**gorasp1a – Golgi reassembly-stacking protein 1a in Danio rerio**

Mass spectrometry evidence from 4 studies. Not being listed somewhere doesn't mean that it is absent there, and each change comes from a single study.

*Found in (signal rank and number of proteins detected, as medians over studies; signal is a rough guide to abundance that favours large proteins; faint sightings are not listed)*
eye: no. 1100 of 2700 (1 study)
liver: no. 2500 of 5200 (1 study)
larva: no. 3300 of 6000 (1 study)
atrium: no. 3300 of 5300 (1 study)
ventricle: no. 3500 of 5000 (1 study)